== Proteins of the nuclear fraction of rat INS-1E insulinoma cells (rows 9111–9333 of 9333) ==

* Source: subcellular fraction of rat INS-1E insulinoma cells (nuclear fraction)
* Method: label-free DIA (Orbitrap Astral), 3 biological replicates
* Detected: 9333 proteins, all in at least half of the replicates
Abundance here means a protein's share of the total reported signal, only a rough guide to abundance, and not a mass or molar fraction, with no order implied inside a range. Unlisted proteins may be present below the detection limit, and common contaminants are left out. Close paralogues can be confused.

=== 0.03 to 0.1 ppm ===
gene name	name
Adam12	ADAM metallopeptidase domain 12
Anapc16	Anaphase-promoting complex subunit 16
Asah2	Neutral ceramidase
Atp13a2	Polyamine-transporting ATPase 13A2
Bicdl2	BICD family-like cargo adapter 2
C1qa	Complement C1q subcomponent subunit A
C5h8orf34	Similar to human chromosome 8 open reading frame 34
Camk1g	Calcium/calmodulin-dependent protein kinase type 1G
Card6	Caspase recruitment domain family, member 6
Ccdc28b	Coiled coil domain containing 28B
Cdh22	Cadherin-22
Cep95	Centrosomal protein of 95 kDa
Clec11a	C-type lectin domain family 11 member A
Cnksr2	Connector enhancer of kinase suppressor of Ras 2
Coch	Cochlin
Crebl2	cAMP-responsive element-binding protein-like 2
Creg2	Cellular repressor of E1A-stimulated genes 2
Crip2	Cysteine-rich protein 2
Csf1	Macrophage colony-stimulating factor 1
Cyp2j10	unspecific monooxygenase
Dab2	Disabled homolog 2
Dcbld2	Discoidin, CUB and LCCL domain-containing protein 2
Depdc1b	DEP domain-containing protein 1B
Dlc1	Rho GTPase-activating protein 7
Dok6	Docking protein 6
Eda	Ectodysplasin-A
Elf4	E74 like ETS transcription factor 4
Fam174a	Membrane protein FAM174A
Fgfr1	Fibroblast growth factor receptor
Fhip1a	FHF complex subunit HOOK interacting protein 1A
Foxa3	Hepatocyte nuclear factor 3-gamma
Foxn3	Forkhead box protein N3
Fuz	Protein fuzzy homolog
Gli2	GLI family zinc finger 2
Gpr19	G protein-coupled receptor 19
Gpr6	G-protein coupled receptor 6
Grm2	Metabotropic glutamate receptor 2
Gtf3a	Transcription factor IIIA
Hbegf	Proheparin-binding EGF-like growth factor
Hhat	Hedgehog acyltransferase
Hnf4g	Hepatocyte nuclear factor 4, gamma
Hyls1	HYLS1, centriolar and ciliogenesis associated
Ifgga2l2	Interferon-gamma-inducible GTPase 2 like 2
Il10rb	Tissue factor
Iqsec1	IQ motif and SEC7 domain-containing protein 1
Irs1	Insulin receptor substrate 1
Itpka	Inositol-trisphosphate 3-kinase A
Kctd8	Potassium channel tetramerization domain containing 8
Klf5	KLF transcription factor 5
Klhl28	Kelch-like family member 28
LOC134481691	Taurine upregulated gene 1
Lrp10	LDL receptor related protein 10
Map3k9	Mitogen-activated protein kinase kinase kinase
Mogat3	Acyltransferase
Napepld	N-acyl-phosphatidylethanolamine-hydrolyzing phospholipase D
Nfe2l1	Endoplasmic reticulum membrane sensor NFE2L1
Nlgn1	Neuroligin-1
Nmnat2	Nicotinamide/nicotinic acid mononucleotide adenylyltransferase 2
Nol3	Nucleolar protein 3
Nrbf2	Nuclear receptor binding factor 2
Nrip1	Nuclear receptor interacting protein 1
Orai1	Calcium release-activated calcium channel protein 1
Pabpc1l	Poly(A) binding protein, cytoplasmic 1-like
Pag1	Phosphoprotein associated with glycosphingolipid-enriched microdomains 1
Palm3	Paralemmin 3
Per2	Period circadian protein homolog 2
Pgap6	Post-GPI attachment to proteins 6
Pla2g4e	Phospholipase A2
Plekhg1	Pleckstrin homology and RhoGEF domain containing G1
Ppard	Peroxisome proliferator-activated receptor delta
Ppp1r35	Protein phosphatase 1, regulatory subunit 35
Ptprm	protein-tyrosine-phosphatase
Rab40b	small monomeric GTPase
Rarg	Retinoic acid receptor, gamma
Rbfox1	RNA binding protein fox-1 homolog 1
Rbm38	RNA-binding protein 38
Rfx7	Regulatory factor X, 7
Rnf111	Ring finger protein 111
Rnf13	E3 ubiquitin-protein ligase RNF13
Rnf217	RBR-type E3 ubiquitin transferase
Slc25a48	Solute carrier family 25, member 48
Slc35d2	Solute carrier family 35 member D2
Slc41a1	Solute carrier family 41 member
Slc45a4	Solute carrier family 45, member 4
Smad3	Mothers against decapentaplegic homolog 3
Smad9	Mothers against decapentaplegic homolog 9
Sobp	Sine oculis-binding protein homolog
Sox4	Transcription factor SOX
Spns2	SPNS lysolipid transporter 2, sphingosine-1-phosphate
Sstr3	Somatostatin receptor type 3
St6gal1	Beta-galactoside alpha-2,6-sialyltransferase 1
Stoml1	Stomatin-like protein 1
Tbkbp1	TANK-binding kinase 1-binding protein 1
Tbx15	T-box transcription factor 15
Tc2n	Tandem C2 domains, nuclear
Tcf19	Transcription factor 19
Tef	Thyrotroph embryonic factor
Tet3	Methylcytosine dioxygenase TET
Tle2	TLE family member 2, transcriptional corepressor
Tmem178b	Transmembrane protein 178B
Tmem183	Transmembrane protein 183
Tmem50a	Transmembrane protein 50A
Tmem8b	Transmembrane protein 8B
Unc93b1	Protein unc-93 homolog B1
Usf3	Upstream transcription factor family member 3
Usp21	Ubiquitin carboxyl-terminal hydrolase 21
Xpa	XPA, DNA damage recognition and repair factor
Zbtb34	Zinc finger and BTB domain containing 34
Zc4h2	Zinc finger C4H2-type containing
Zdhhc9	Palmitoyltransferase
Zfp709l1	Zinc finger protein 709-like 1
Zfp712	Zinc finger protein 712
Zfp748-ps1	Zinc finger protein 748, pseudogene 1
Zfp951	Zinc finger protein 951
Znf426	Zinc finger protein 426
Zxdc	ZXD family zinc finger C

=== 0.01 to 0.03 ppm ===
gene	protein
Adamts10	A disintegrin and metalloproteinase with thrombospondin motifs 10
Adcy1	Adenylate cyclase type 1
Adgrb3	Adhesion G protein-coupled receptor B3
Apcdd1	Protein APCDD1
Arl4a	ADP-ribosylation factor-like protein 4A
Armc7	Armadillo repeat containing 7
Atf4	Cyclic AMP-dependent transcription factor ATF-4
Axin2	Axin-2
Bcl11a	BCL11 transcription factor A
C19h16orf87	Similar to human chromosome 16 open reading frame 87
C2cd4a	C2 calcium-dependent domain containing 4A
C2h3orf80	Similar to human chromosome 3 open reading frame 80
Ccdc28a	Coiled-coil domain containing 28A
Cdadc1	Cytidine and dCMP deaminase domain-containing protein 1
Cdc14a	Cell division cycle 14A
Cdc14b	Cell division cycle 14B
Cdk5r1	Cyclin-dependent kinase 5 activator 1
Cdon	Cell adhesion molecule-related/down-regulated by oncogenes
Cfhr4	Complement factor H-related 4
Cpb2	Carboxypeptidase B2
Crb3	Crumbs cell polarity complex component 3
Cys1	Cystin 1
Dcaf12	DDB1- and CUL4-associated factor 12
Edil3	EGF like repeats and discoidin domains 3
Ets2	ETS proto-oncogene 2, transcription factor
Fam184b	Family with sequence similarity 184, member B
Fam43a	Family with sequence similarity 43, member A
Fmn1	Formin 1
Gpr155	G protein-coupled receptor 155
Jakmip3	Janus kinase and microtubule interacting protein 3
Josd1	Josephin-1
Klf2	Krueppel-like factor 2
LOC134486336	Ewing's tumor-associated antigen 1
Lrp3	LDL receptor related protein 3
Mbd4	Methyl-CpG-binding domain protein 4
Mbp	Myelin basic protein
Med9	Mediator of RNA polymerase II transcription subunit 9
Mgarp	Mitochondria-localized glutamic acid-rich protein
Mzf1	Myeloid zinc finger 1
Nat8b	N-acetyltransferase 8B
Nell2	Protein kinase C-binding protein NELL2
Npr2	Atrial natriuretic peptide receptor 2
Nrtn	Neurturin
Oas1a	2'-5' oligoadenylate synthase
Pcdhac2	Cadherin-related neuronal receptor c2
Pcdhb8	Protocadherin beta 8
Pced1a	PC-esterase domain containing 1A
Pdgfra	Platelet-derived growth factor receptor alpha
Pheta1	Sesquipedalian-1
Pidd1	p53-induced death domain-containing protein 1
Polh	DNA polymerase eta
Polm	DNA-directed DNA/RNA polymerase mu
Samd10	Sterile alpha motif domain containing 10
Sdhaf4	Succinate dehydrogenase assembly factor 4, mitochondrial
Ska2	SKA complex subunit 2
Slc22a5	Organic cation/carnitine transporter 2
Slc9a2	Sodium/hydrogen exchanger 2
Slitrk2	SLIT and NTRK-like family, member 2
Slitrk3	SLIT and NTRK-like family, member 3
Spidr	Scaffold protein involved in DNA repair
Synj2	Synaptojanin-2
Tbccd1	TBCC domain-containing protein 1
Tmem121b	Transmembrane protein 121B
Tmem268	Transmembrane protein 268
Tnfrsf1a	Tumor necrosis factor receptor superfamily member 1A
Tob2	Transducer of ERBB2, 2
Tp53	Cellular tumor antigen p53
Traip	TRAF-interacting protein
Trim34	Tripartite motif-containing 34
Trpm4	Transient receptor potential cation channel subfamily M member 4
Trpt1	2'-phosphotransferase
Usp49	Ubiquitin carboxyl-terminal hydrolase
Vcf1	VCP nuclear cofactor family member 1
Vwce	von Willebrand factor C and EGF domain-containing protein
Xrcc3	DNA repair protein
Zdhhc15	Palmitoyltransferase
Zfp472	Zinc finger protein 472
Zfp612	Zinc finger protein 612
Zfp619	Zinc finger protein 619
Zfp658	Zinc finger protein 658
Zfp77	Zinc finger protein 77
Zfp839	Zinc finger protein 839
Zfp866	Zinc finger protein 866
Zfp949	Zinc finger protein 949

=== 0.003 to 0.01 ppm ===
gene	description
Ankar	Ankyrin and armadillo repeat containing
Ar	Androgen receptor
Atf3	Cyclic AMP-dependent transcription factor ATF-3
Bend4	BEN domain containing 4
Cckar	Cholecystokinin receptor type A
Dcaf12l2	DDB1 and CUL4 associated factor 12-like 2
Dusp5	Dual specificity protein phosphatase 5
E2f1	Transcription factor E2F1
Fkbp2l1	FKBP prolyl isomerase 2 like 1
Flrt3	Leucine-rich repeat transmembrane protein FLRT3
Mras	Muscle RAS oncogene homolog
Nid2	Nidogen-2
Ninl	Ninein-like protein
Pof1b	POF1B, actin binding protein
Rfwd3	RING-type E3 ubiquitin transferase
Slc35f2	Solute carrier family 35, member F2
Slc40a1	Ferroportin
Tmc6	Transmembrane channel-like protein
Tspan5	Tetraspanin-5
Unkl	Unk like zinc finger
Zfp64	Zinc finger protein 64
Zfp729b	Zinc finger protein 729b

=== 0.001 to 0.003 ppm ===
gene	description
Zcchc3	Zinc finger CCHC-type containing 3